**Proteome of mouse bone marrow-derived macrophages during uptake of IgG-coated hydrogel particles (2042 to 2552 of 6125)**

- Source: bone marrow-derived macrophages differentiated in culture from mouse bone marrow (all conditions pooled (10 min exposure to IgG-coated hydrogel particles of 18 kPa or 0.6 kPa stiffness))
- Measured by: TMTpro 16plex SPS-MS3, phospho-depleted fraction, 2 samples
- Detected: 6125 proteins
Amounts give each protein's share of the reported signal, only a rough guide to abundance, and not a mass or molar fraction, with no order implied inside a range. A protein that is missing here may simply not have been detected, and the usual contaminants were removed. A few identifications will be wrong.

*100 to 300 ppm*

| symbol | protein name |
| --- | --- |
| 3110002H16Rik | Mic1 domain-containing protein |
| 4931406C07Rik | RIKEN cDNA 4931406C07 gene |
| Aamp | Angio-associated migratory protein |
| Abcd1 | ATP-binding cassette sub-family D member 1 |
| Acaca | Acetyl-CoA carboxylase 1 |
| Acadm | Medium-chain specific acyl-CoA dehydrogenase, mitochondrial |
| Acat2 | Acetyl-CoA acetyltransferase, cytosolic |
| Acbd5 | Acbd5 protein |
| Add1 | Adducin 1 (Alpha) |
| Add3 | Aldolase_II domain-containing protein |
| Adrm1 | Proteasomal ubiquitin receptor ADRM1 |
| Agk | Acylglycerol kinase, mitochondrial |
| Agpat4 | 1-acyl-sn-glycerol-3-phosphate acyltransferase delta |
| Aim1 | Crystallin beta-gamma domain-containing 1 |
| Akap8 | A kinase (PRKA) anchor protein 8 |
| Akr1c13 | MKIAA4014 protein |
| Aldh3b1 | Aldehyde dehydrogenase |
| Aldoc | Fructose-bisphosphate aldolase C |
| Alg1 | Chitobiosyldiphosphodolichol beta-mannosyltransferase |
| Alox5ap | Arachidonate 5-lipoxygenase-activating protein |
| Ampd3 | AMP deaminase |
| Anapc1 | Anaphase-promoting complex subunit 1 |
| Ankrd13a | Ankyrin repeat domain-containing protein 13A |
| Ano10 | Anoctamin-10 |
| Ap1g2 | AP-1 complex subunit gamma-like 2 |
| Apex1 | DNA-(apurinic or apyrimidinic site) lyase |
| Apoe | Apoe protein |
| Appl1 | DCC-interacting protein 13-alpha |
| Arfgef3 | Brefeldin A-inhibited guanine nucleotide-exchange protein 3 |
| ARHGAP18 | ARHGAP18 |
| Arhgap27 | Rho GTPase-activating protein 27 |
| Arhgap9 | Rho GTPase-activating protein 9 |
| Arih1 | E3 ubiquitin-protein ligase ARIH1 |
| Arl11 | ADP-ribosylation factor-like protein 11 |
| Arl8b | Uncharacterized protein |
| Atp11c | Phospholipid-transporting ATPase |
| Atp5d | ATP synthase, H+ transporting, mitochondrial F1 complex, delta subunit, isoform CRA_c |
| Atp5k | ATP synthase, H+ transporting, mitochondrial F1F0 complex, subunit e |
| Atp7a | Copper-transporting ATPase 1 |
| Atp8a1 | Phospholipid-transporting ATPase |
| B2m | Beta-2-microglobulin |
| B4galt1 | Beta-1,4-galactosyltransferase 1 |
| Bag5 | BAG family molecular chaperone regulator 5 |
| Baz1a | Bromodomain adjacent to zinc finger domain protein 1A |
| Becn1 | Beclin-1 |
| Blnk | B-cell linker protein |
| Bmp2k | BMP-2-inducible protein kinase |
| Bptf | Bromodomain PHD finger transcription factor |
| Brox | BRO1 domain-containing protein BROX |
| Bub3 | Mitotic checkpoint protein BUB3 |
| C1qc | Complement C1q subcomponent subunit C |
| Camk2g | Calcium/calmodulin-dependent protein kinase type II subunit gamma |
| Card9 | Caspase recruitment domain-containing protein 9 |
| Casp7 | Casp7 protein |
| Cbr2 | Carbonyl reductase [NADPH] 2 |
| Cbr3 | Carbonyl reductase [NADPH] 3 |
| Ccdc124 | Coiled-coil domain-containing protein 124 |
| Ccdc86 | Coiled-coil domain-containing protein 86 |
| Ccnd1 | Cyclin D1 |
| Cd2ap | CD2-associated protein |
| Cd9 | CD9 antigen |
| Cd93 | Complement component C1q receptor |
| Cdk11b | Cyclin-dependent kinase 11B |
| Cdk5rap3 | CDK5 regulatory subunit-associated protein 3 |
| Cdk6 | Cyclin-dependent kinase 6 |
| Cdkn2aip | CDKN2A-interacting protein |
| Cebpz | CCAAT/enhancer-binding protein zeta |
| Cenpe | Centromere-associated protein E |
| Cfp | Properdin |
| Chaf1b | Chromatin assembly factor 1 subunit B |
| Chmp3 | Charged multivesicular body protein 3 |
| Chmp4b | Charged multivesicular body protein 4b |
| Clasp1 | CLIP-associating protein 1 |
| Clcn7 | Chloride channel protein |
| Cmtr1 | Cap-specific mRNA (nucleoside-2'-O-)-methyltransferase 1 |
| Cnbp | Cellular nucleic acid binding protein, isoform CRA_a |
| Cnn2 | Calponin |
| Cnpy4 | Protein canopy homolog 4 |
| Cog1 | Uncharacterized protein |
| Cog5 | Conserved oligomeric Golgi complex subunit 5 |
| Commd3 | COMM domain-containing protein 3 |
| Commd8 | COMM domain containing 8 |
| Cops5 | COP9 signalosome complex subunit 5 |
| Copz1 | Coatomer subunit zeta |
| Cox6b1 | Cytochrome c oxidase subunit 6B1 |
| Cpne1 | Copine-1 |
| Cpsf1 | Cleavage and polyadenylation specificity factor subunit 1 |
| Cpsf7 | Cleavage and polyadenylation specificity factor subunit 7 |
| Cpt1a | Uncharacterized protein |
| Cpt2 | Carnitine O-palmitoyltransferase 2, mitochondrial |
| Crat | Carnitine O-acetyltransferase |
| Crebbp | CREB-binding protein |
| Crkl | Crk-like protein |
| Crlf3 | Cytokine receptor-like factor 3 |
| Crnkl1 | Crooked neck-like protein 1 |
| Crot | Peroxisomal carnitine O-octanoyltransferase |
| Cryl1 | Crystallin, lamda 1, isoform CRA_a |
| Cstb | Cystatin-B |
| Cstf2 | BetaCstF-64 variant 3 |
| Cstf2t | Cleavage stimulation factor subunit 2 tau variant |
| Ctbp1 | C-terminal-binding protein 1 |
| Ctdp1 | RNA polymerase II subunit A C-terminal domain phosphatase |
| Ctr9 | RNA polymerase-associated protein CTR9 homolog |
| Cwc22 | Pre-mRNA-splicing factor CWC22 homolog |
| Cwf19l1 | CWF19-like protein 1 |
| Cybc1 | Cytochrome b-245 chaperone 1 |
| Cyth1 | Cytohesin-1 |
| Daglb | Diacylglycerol lipase-beta |
| Daxx | Daxx domain-containing protein |
| Dazap1 | DAZ-associated protein 1 |
| Dbt | Lipoamide acyltransferase component of branched-chain alpha-keto acid dehydrogenase complex, mitochondrial |
| Dcaf1 | DDB1- and CUL4-associated factor 1 |
| Ddx20 | Probable ATP-dependent RNA helicase DDX20 |
| Ddx24 | Uncharacterized protein |
| Ddx27 | Probable ATP-dependent RNA helicase DDX27 |
| Ddx41 | Uncharacterized protein |
| Ddx56 | Probable ATP-dependent RNA helicase DDX56 |
| Decr1 | 2,4-dienoyl-CoA reductase [(3E)-enoyl-CoA-producing], mitochondrial |
| Des | IF rod domain-containing protein |
| Dhfr | Dihydrofolate reductase |
| Dhx38 | DEAH (Asp-Glu-Ala-His) box polypeptide 38 |
| Dhx8 | Uncharacterized protein |
| Dkc1 | PUA domain-containing protein |
| Dlgap4 | Disks large-associated protein 4 |
| Dmap1 | DNA methyltransferase 1-associated protein 1 |
| Dnase2a | Deoxyribonuclease II alpha |
| Dnpep | Uncharacterized protein |
| Dok3 | Docking protein 3 |
| Dpp9 | Dipeptidyl peptidase 9 |
| Dusp3 | Dual specificity protein phosphatase |
| Dut | Deoxyuridine 5'-triphosphate nucleotidohydrolase |
| Dyrk1a | Dual-specificity tyrosine-phosphorylation-regulated kinase 1A |
| Eefsec | Eukaryotic elongation factor, selenocysteine-tRNA-specific |
| Eif1 | Eukaryotic translation initiation factor 1 |
| Eif1a | Eukaryotic translation initiation factor 1A |
| Eif2b2 | Translation initiation factor eIF2B subunit beta |
| Eif3f | Eukaryotic translation initiation factor 3 subunit F |
| Emb | Uncharacterized protein |
| Emc4 | ER membrane protein complex subunit 4 |
| Emc8 | ER membrane protein complex subunit 8 |
| Eml3 | Echinoderm microtubule-associated protein-like 3 |
| Endod1 | Endonuclease domain-containing 1 protein |
| Entpd1 | Uncharacterized protein |
| Ephx1 | Epoxide hydrolase |
| Ermp1 | Endoplasmic reticulum metallopeptidase 1 |
| Ero1b | ERO1-like protein beta |
| Fabp3 | Fatty acid-binding protein, heart |
| Faf2 | FAS-associated factor 2 |
| Fam50a | Protein FAM50A |
| Fam91a1 | Protein FAM91A1 |
| Fcgr1 | High affinity immunoglobulin gamma Fc receptor I |
| Fcrls | Fc receptor-like S, scavenger receptor |
| Fermt2 | B41 domain-containing protein |
| Fes | Tyrosine-protein kinase Fes/Fps |
| Fgd3 | FYVE, RhoGEF and PH domain containing 3, isoform CRA_b |
| Fkbp3 | Peptidyl-prolyl cis-trans isomerase FKBP3 |
| Fmr1 | Fragile X mental retardation syndrome 1 homolog |
| Folr2 | Folate receptor beta |
| Frg1 | FSHD Region Gene 1 protein |
| Fxr2 | Fragile X mental retardation syndrome-related protein 2 |
| Gabpa | GA-binding protein alpha chain |
| gag | Gag protein |
| Gale | UDP-glucose 4-epimerase |
| Galns | N-acetylgalactosamine-6-sulfatase |
| Gatd1 | Glutamine amidotransferase-like class 1 domain-containing protein 1 |
| Gbp9 | Guanylate-binding protein 9 |
| Gdap2 | Ganglioside-induced differentiation-associated protein 2 |
| Get3 | ATPase GET3 |
| Glrx | Glutaredoxin, isoform CRA_a |
| Glul | Glutamine synthetase |
| Glyr1 | Putative oxidoreductase GLYR1 |
| Gmfb | Glia maturation factor |
| Gmfg | Glia maturation factor gamma |
| Gnaq | Guanine nucleotide-binding protein G(q) subunit alpha |
| Gnas | Guanine nucleotide-binding protein G(s) subunit alpha isoforms short |
| Gnl1 | Guanine nucleotide-binding protein-like 1 |
| Gnl2 | Nucleolar GTP-binding protein 2 |
| Golm1 | Uncharacterized protein |
| Golph3 | Golgi phosphoprotein 3 |
| Gpaa1 | Glycosylphosphatidylinositol anchor attachment 1 protein |
| Gsdme | Gasdermin-E |
| Gstp1 | Glutathione S-transferase P 1 |
| Gtf2e1 | General transcription factor IIE subunit 1 |
| H2ax | Histone H2AX |
| Hacd2 | Very-long-chain (3R)-3-hydroxyacyl-CoA dehydratase 2 |
| Hat1 | Histone acetyltransferase type B catalytic subunit |
| Hbs1l | HBS1-like protein |
| Hdac6 | Protein deacetylase HDAC6 |
| Heatr5b | HEAT repeat-containing protein 5B |
| Herc4 | Probable E3 ubiquitin-protein ligase HERC4 |
| Hibch | 3-hydroxyisobutyryl-CoA hydrolase, mitochondrial |
| Hmgcl | Hydroxymethylglutaryl-CoA lyase, mitochondrial |
| Hmmr | Hmmr protein |
| Hpf1 | Histone PARylation factor 1 |
| Hps5 | BLOC-2 complex member HPS5 |
| Hsd17b10 | 17beta-hydroxysteroid dehydrogenase type 10/short chain L-3-hydroxyacyl-CoA dehydrogenase |
| Hsdl2 | Hydroxysteroid dehydrogenase-like protein 2 |
| Hspbp1 | Hsp70-binding protein 1 |
| Hspg2 | Basement membrane-specific heparan sulfate proteoglycan core protein |
| Htatsf1 | 17S U2 SnRNP complex component HTATSF1 |
| Ifi35 | Interferon-induced 35 kDa protein homolog |
| Igtp | Immunity-related GTPase family M protein 3 |
| Incenp | Inner centromere protein |
| Inpp1 | Inositol polyphosphate 1-phosphatase |
| Ireb2 | Iron-responsive element-binding protein 2 |
| Irf2bpl | Probable E3 ubiquitin-protein ligase IRF2BPL |
| Irf3 | IRF tryptophan pentad repeat domain-containing protein |
| Irf5 | Interferon regulatory factor 5 |
| Itga4 | Integrin alpha-4 |
| Itprid2 | Protein ITPRID2 |
| Kcnn4 | Intermediate conductance calcium-activated potassium channel protein 4 |
| Kidins220 | Kidins220 protein |
| Kif20a | Kinesin-like protein KIF20A |
| Kifc1 | Kinesin-like protein KIFC1 |
| Larp4 | La-related protein 4 |
| Larp4b | La-related protein 4B |
| Lbr | Delta(14)-sterol reductase LBR |
| Lcmt1 | Leucine carboxyl methyltransferase 1 |
| Lcp2 | Lymphocyte cytosolic protein 2 |
| Ldah | Lipid droplet-associated hydrolase |
| Lgals9 | Galectin |
| Lnpk | Endoplasmic reticulum junction formation protein lunapark |
| Lpl | Lipoprotein lipase |
| Lrch3 | DISP complex protein LRCH3 |
| Lrch4 | Leucine-rich repeat and calponin homology domain-containing protein 4 |
| Lrrc25 | Leucine rich repeat containing 25 |
| Lrrc8d | Volume-regulated anion channel subunit LRRC8D |
| Lrrfip2 | Leucine-rich repeat flightless-interacting protein 2 |
| Lsg1 | Large subunit GTPase 1 homolog |
| Ltv1 | Protein LTV1 homolog |
| Lypla2 | Acyl-protein thioesterase 2 |
| Mad2l1 | MAD2 mitotic arrest deficient-like 1 (Yeast) |
| Malt1 | Mucosa-associated lymphoid tissue lymphoma translocation protein 1 homolog |
| Maoa | Amine oxidase |
| Map2k2 | Dual-specificity mitogen-activated protein kinase kinase 2 |
| Map2k4 | Protein kinase domain-containing protein |
| Mapk9 | Mitogen-activated protein kinase |
| Mcl1 | Induced myeloid leukemia cell differentiation protein Mcl-1 homolog |
| Mcts1 | Malignant T-cell-amplified sequence 1 |
| Mcu | Calcium uniporter protein, mitochondrial |
| Med15 | Mediator of RNA polymerase II transcription subunit 15 |
| Mepce | 7SK snRNA methylphosphate capping enzyme |
| Mgat1 | Mannoside acetylglucosaminyltransferase 1, isoform CRA_a |
| Mgst1 | Microsomal glutathione S-transferase 1 |
| Mob4 | MOB-like protein phocein |
| Mov10 | AAA_12 domain-containing protein |
| Mrps26 | Small ribosomal subunit protein mS26 |
| Mtch1 | Mitochondrial carrier homolog 1 |
| Mtmr10 | Myotubularin-related protein 10 |
| Mtx2 | Metaxin-2 |
| Myg1 | MYG1 exonuclease |
| Naxe | NAD(P)H-hydrate epimerase |
| Ncapg2 | Condensin-2 complex subunit G2 |
| Ncor2 | Nuclear receptor corepressor 2 |
| Ndc1 | Nucleoporin NDC1 |
| Ndufb5 | Uncharacterized protein |
| Ndufs3 | NADH dehydrogenase [ubiquinone] iron-sulfur protein 3, mitochondrial |
| Ndufv1 | NADH dehydrogenase [ubiquinone] flavoprotein 1, mitochondrial |
| Nelfa | HDAg domain-containing protein |
| Nelfcd | Negative elongation factor D |
| Nfatc2 | Nuclear factor of activated T-cells, cytoplasmic 2 |
| Nfxl1 | Nuclear transcription factor, X-box-binding-like 1 |
| Nhlrc3 | NHL repeat-containing protein 3 |
| Nifk | MKI67 FHA domain-interacting nucleolar phosphoprotein |
| Nit2 | Omega-amidase NIT2 |
| Nme1 | Nucleoside diphosphate kinase |
| Nol8 | Nucleolar protein 8 |
| Nop14 | Nucleolar protein 14 |
| Nop2 | Probable 28S rRNA (cytosine-C(5))-methyltransferase |
| Npepl1 | Probable aminopeptidase NPEPL1 |
| Npl | N-acetylneuraminate lyase |
| Nras | GTPase NRas |
| Nrbp1 | Protein kinase domain-containing protein |
| Nsdhl | NAD(P) dependent steroid dehydrogenase-like |
| Nudcd3 | NudC domain containing 3, isoform CRA_a |
| Nudt9 | ADP-ribose pyrophosphatase, mitochondrial |
| Numb | Protein numb homolog |
| Nup50 | Nuclear pore complex protein Nup50 |
| Nxf1 | Nuclear RNA export factor 1 |
| Odr4 | Protein odr-4 homolog |
| Otulin | Ubiquitin thioesterase otulin |
| Oxr1 | Oxidation resistance protein 1 |
| P2rx4 | P2X purinoceptor |
| Pacs1 | Phosphofurin acidic cluster sorting protein 1 |
| Paox | Peroxisomal N(1)-acetyl-spermine/spermidine oxidase |
| Papd5 | Terminal nucleotidyltransferase 4B |
| Parp12 | Protein mono-ADP-ribosyltransferase PARP12 |
| Pbdc1 | Protein PBDC1 |
| Pbk | Lymphokine-activated killer T-cell-originated protein kinase |
| Pcm1 | Pericentriolar material 1 protein |
| Pcnt | Pericentrin |
| Pcyt1a | Choline-phosphate cytidylyltransferase A |
| Pcyt2 | Uncharacterized protein |
| Pdcd5 | Programmed cell death protein 5 |
| Pdcd6 | Programmed cell death protein 6 |
| Pdlim7 | PDZ and LIM domain protein 7 |
| Pelp1 | Proline, glutamic acid and leucine rich protein 1 |
| Pex14 | Peroxisomal membrane protein PEX14 |
| Pfdn5 | Prefoldin subunit 5 |
| Pggt1b | Geranylgeranyl transferase type-1 subunit beta |
| Pgm3 | Phosphoacetylglucosamine mutase |
| Pgrmc2 | Membrane-associated progesterone receptor component 2 |
| Phf3 | PHD finger protein 3 |
| Phkb | Phosphorylase b kinase regulatory subunit beta |
| Pip4k2c | Phosphatidylinositol 5-phosphate 4-kinase type-2 gamma |
| Pip4p1 | Type 1 phosphatidylinositol 4,5-bisphosphate 4-phosphatase |
| Pip5k1c | Phosphatidylinositol 4-phosphate 5-kinase type-1 gamma |
| Pla2g15 | Lysosomal phospholipase A and acyltransferase |
| Plrg1 | Pleiotropic regulator 1 |
| Plxnc1 | Plexin-C1 |
| Pml | Promyelocytic leukemia |
| Pnkp | Bifunctional polynucleotide phosphatase/kinase |
| Pofut2 | Uncharacterized protein |
| Poglut1 | CAP10 domain-containing protein |
| Pole | DNA polymerase epsilon catalytic subunit A |
| Pon2 | Serum paraoxonase/arylesterase 2 |
| Ppa1 | Uncharacterized protein |
| Ppie | Peptidyl-prolyl cis-trans isomerase E |
| Ppig | Peptidyl-prolyl isomerase G (Cyclophilin G) |
| Ppil2 | RING-type E3 ubiquitin-protein ligase PPIL2 |
| Ppm1a | Protein phosphatase 1A |
| Ppp3r1 | Calcineurin subunit B type 1 |
| Ppp4r3b | Serine/threonine-protein phosphatase 4 regulatory subunit 3B |
| Ppt1 | Palmitoyl-protein thioesterase |
| Ppwd1 | Peptidylprolyl isomerase domain and WD repeat-containing protein 1 |
| Prcp | Lysosomal Pro-X carboxypeptidase |
| Prim1 | DNA primase |
| Prim2 | DNA primase large subunit |
| Prkar2a | Protein kinase, cAMP dependent regulatory, type II alpha |
| Prkcsh | Glucosidase 2 subunit beta |
| Prosc | Pyridoxal phosphate homeostasis protein |
| Prpf3 | U4/U6 small nuclear ribonucleoprotein Prp3 |
| Prps1l3 | Phosphoribosyl pyrophosphate synthetase 1-like 3 |
| Prpsap2 | Prpsap2 protein |
| Prrc2a | Protein PRRC2A |
| Prune1 | Exopolyphosphatase PRUNE1 |
| Prxl2a | Peroxiredoxin-like 2A |
| Psd4 | PH and SEC7 domain-containing protein 4 |
| Psmb1 | Proteasome subunit beta |
| Psmb3 | Proteasome subunit beta |
| Psmb5 | Proteasome subunit beta type-5 |
| Psmb6 | Proteasome subunit beta type-6 |
| Psmb7 | Proteasome subunit beta |
| Ptbp3 | Polypyrimidine tract-binding protein 3 |
| Purb | Transcriptional regulator protein Pur-beta |
| Pus1 | tRNA pseudouridine synthase A |
| Qsox2 | Sulfhydryl oxidase 2 |
| Rab10 | RAB10, member RAS oncogene family |
| Rab11fip1 | Rab11 family-interacting protein 1 |
| Rabgef1 | Rab5 GDP/GTP exchange factor |
| Rac1 | Uncharacterized protein |
| Rad23a | Rad23a protein |
| Rae1 | mRNA export factor |
| Rala | Uncharacterized protein |
| Ralgapb | Ral GTPase-activating protein subunit beta |
| Rap2c | Ras-related protein Rap-2c |
| Rasa1 | RAS p21 protein activator 1 |
| Rasal3 | MFLJ00087 protein |
| Rbbp5 | Retinoblastoma-binding protein 5 |
| Rbbp6 | E3 ubiquitin-protein ligase RBBP6 |
| Rbm22 | Pre-mRNA-splicing factor RBM22 |
| Rbm28 | RNA-binding protein 28 |
| Rbm6 | RNA-binding motif protein 6 |
| Rbms1 | RNA-binding motif, single-stranded-interacting protein 1 |
| Rcor1 | REST corepressor 1 |
| Rcsd1 | CapZ-interacting protein |
| Reep5 | Receptor expression-enhancing protein |
| Renbp | N-acylglucosamine 2-epimerase |
| Rer1 | Protein RER1 |
| Rftn1 | Raftlin |
| Rgs10 | Regulator of G-protein signalling 10 |
| Riox2 | Ribosomal oxygenase 2 |
| Rnasel | 2-5A-dependent ribonuclease |
| Rnf114 | E3 ubiquitin-protein ligase RNF114 |
| Rp2 | Protein XRP2 |
| Rpa2 | Replication protein A2 |
| Rpap3 | RNA polymerase II-associated protein 3 |
| Rpl12 | Large ribosomal subunit protein uL11 |
| Rpl14 | Large ribosomal subunit protein eL14 |
| Rpl27 | Large ribosomal subunit protein eL27 |
| Rpl29 | Large ribosomal subunit protein eL29 |
| Rpl37a | Rpl37a protein |
| Rpl38 | Large ribosomal subunit protein eL38 |
| Rps25 | 40S ribosomal protein S25 |
| Rsf1 | Remodeling and spacing factor 1 |
| Rsl1d1 | Ribosomal L1 domain-containing protein 1 |
| Rtca | Uncharacterized protein |
| S100a4 | Protein S100-A4 |
| Sap18 | Histone deacetylase complex subunit SAP18 |
| Sar1b | Uncharacterized protein |
| Sart1 | U4/U6.U5 tri-snRNP-associated protein 1 |
| Sbf1 | Myotubularin-related protein 5 |
| Scaf11 | SR-related CTD-associated factor 11 |
| Sdhb | Succinate dehydrogenase [ubiquinone] iron-sulfur subunit, mitochondrial |
| Sec24a | Protein transport protein Sec24A |
| Selenof | Selenoprotein F |
| Serpinb1a | Leukocyte elastase inhibitor A |
| Serpinb6b | NK13 |
| Serpinb8 | Serpin B8 |
| Setd1a | Histone-lysine N-methyltransferase SETD1A |
| Sf1 | Splicing factor 1 |
| Sf3b6 | Splicing factor 3B subunit 6 |
| Sfr1 | Swi5-dependent recombination DNA repair protein 1 homolog |
| Shmt1 | Serine hydroxymethyltransferase |
| Sipa1 | Signal-induced proliferation-associated protein 1 |
| Skp1a | S-phase kinase-associated protein 1 |
| Slc25a13 | Uncharacterized protein |
| Slc43a2 | Large neutral amino acids transporter small subunit 4 |
| Slc4a1ap | Solute carrier family 4 (anion exchanger), member 1, adaptor protein |
| Slc4a2 | Anion exchange protein |
| Slfn9 | Schlafen family member 9 |
| Smap2 | Stromal membrane-associated protein 2 |
| Smarce1 | SWI/SNF-related matrix-associated actin-dependent regulator of chromatin subfamily E member 1 |
| Snap47 | Synaptosomal-associated protein 47 |
| Snrpa1 | U2 small nuclear ribonucleoprotein A' |
| Snrpb2 | U2 small nuclear ribonucleoprotein B'' |
| Snu13 | NHP2-like protein 1 |
| Snw1 | SNW domain-containing protein 1 |
| Snx17 | Sorting nexin-17 |
| Snx18 | Sorting nexin |
| Snx4 | Sorting nexin-4 |
| Snx9 | Sorting nexin-9 |
| Sp100 | Nuclear autoantigen Sp-100 |
| Sp110 | Sp110 nuclear body protein |
| Spag7 | Sperm-associated antigen 7 |
| Spcs3 | Signal peptidase complex subunit 3 |
| Spg21 | Maspardin |
| Sppl2a | Signal peptide peptidase-like 2A |
| Sptlc1 | Aminotran_1_2 domain-containing protein |
| Sri | Sorcin |
| Srsf1 | Serine/arginine-rich-splicing factor 1 |
| Srsf3 | Serine/arginine-rich splicing factor 3 |
| Stag1 | Cohesin subunit SA-1 |
| Stard5 | StAR-related lipid transfer protein 5 |
| Steap3 | Metalloreductase STEAP3 |
| Stk24 | Serine/threonine-protein kinase 24 |
| Stt3b | Dolichyl-diphosphooligosaccharide--protein glycosyltransferase subunit STT3B |
| Sumf1 | Formylglycine-generating enzyme |
| Tacc3 | Transforming acidic coiled-coil containing protein 3a |
| Tbc1d22a | TBC1 domain family member 22A |
| Tbxas1 | Thromboxane-A synthase |
| Tcea1 | Uncharacterized protein |
| Tdg | G/T mismatch-specific thymine DNA glycosylase |
| Tecr | Very-long-chain enoyl-CoA reductase |
| Tex10 | Testis-expressed protein 10 |
| Tfg | TFG protein |
| Tgfbi | Transforming growth factor, beta induced |
| Tial1 | Nucleolysin TIAR |
| Timm50 | Mitochondrial import inner membrane translocase subunit TIM50 |
| Tiprl | TIP41-like protein |
| Tjp2 | Tight junction protein ZO-2 |
| Tkfc | Triokinase/FMN cyclase |
| Tmed7 | Transmembrane p24-trafficking protein 7 |
| Tnfaip8 | Tumor necrosis factor alpha-induced protein 8 |
| Tns1 | Tensin 1 |
| Tomm40 | Mitochondrial import receptor subunit TOM40 homolog |
| Topbp1 | DNA topoisomerase 2-binding protein 1 |
| Tor1a | Torsin-1A |
| Trafd1 | TRAF-type zinc finger domain-containing protein 1 |
| Trappc3 | Trafficking protein particle complex subunit |
| Trappc4 | Trafficking protein particle complex subunit 4 |
| Trappc9 | Trafficking protein particle complex subunit 9 |
| Trim14 | Uncharacterized protein |
| Trim47 | E3 ubiquitin-protein ligase TRIM47 |
| Trio | Triple functional domain protein |
| Tspan14 | Tetraspanin-14 |
| Ttc27 | Tetratricopeptide repeat protein 27 |
| Ttyh2 | Protein tweety homolog 2 |
| Tubb2a | Tubulin beta-2A chain |
| Tubg1 | Tubulin gamma-1 chain |
| Tubgcp2 | Gamma-tubulin complex component |
| U2af1 | MCG14259, isoform CRA_a |
| Uba5 | Ubiquitin-like modifier-activating enzyme 5 |
| Uba7 | Ubiquitin-like modifier-activating enzyme 7 |
| Ube2i | SUMO-conjugating enzyme UBC9 |
| Ube2j1 | Ubiquitin-conjugating enzyme E2 J1 |
| Ube2k | Huntingtin interacting protein 2, isoform CRA_e |
| Ube2m | NEDD8-conjugating enzyme Ubc12 |
| Ube2z | Ubiquitin-conjugating enzyme E2 Z |
| Ubqln1 | Ubiquilin-1 |
| Ubr2 | E3 ubiquitin-protein ligase UBR2 |
| Ubxn1 | UBX domain-containing protein 1 |
| Ufsp2 | Ufm1-specific protease 2 |
| Unc13d | Protein unc-13 homolog D |
| Unc93b1 | Protein unc-93 homolog B1 |
| Urb1 | Nucleolar pre-ribosomal-associated protein 1 |
| Usp39 | Ubiquitin carboxyl-terminal hydrolase 39 |
| Usp48 | Ubiquitin carboxyl-terminal hydrolase 48 |
| Usp8 | Ubiquitin carboxyl-terminal hydrolase 8 |
| Utp15 | WD_REPEATS_REGION domain-containing protein |
| Vps37b | Vacuolar protein sorting-associated protein 37B |
| Vps52 | Vacuolar protein sorting-associated protein 52 homolog |
| Vps8 | Vacuolar protein sorting-associated protein 8 homolog |
| Vti1b | Vesicle transport through interaction with t-SNAREs 1B homolog |
| Wbp11 | Uncharacterized protein |
| Wdr41 | WD repeat-containing protein 41 |
| Wdr62 | WD repeat-containing protein 62 |
| Wdr75 | Uncharacterized protein |
| Wdr82 | MCG19514, isoform CRA_a |
| Wdr91 | WD repeat-containing protein 91 |
| Wipf1 | WAS/WASL-interacting protein family member 1 |
| Wtap | MCG16685, isoform CRA_d |
| Wwp2 | E3 ubiquitin-protein ligase |
| Xab2 | Uncharacterized protein |
| Xpo7 | Exportin-7 |
| Zcchc8 | Zinc finger CCHC domain-containing protein 8 |
| Zeb2 | Zinc finger E-box-binding homeobox 2 |
| Zfp36l2 | mRNA decay activator protein ZFP36L2 |
| Zmpste24 | CAAX prenyl protease 1 homolog |
| Zmynd8 | Zinc finger, MYND-type-containing 8 |
| Zw10 | Centromere/kinetochore protein zw10 homolog |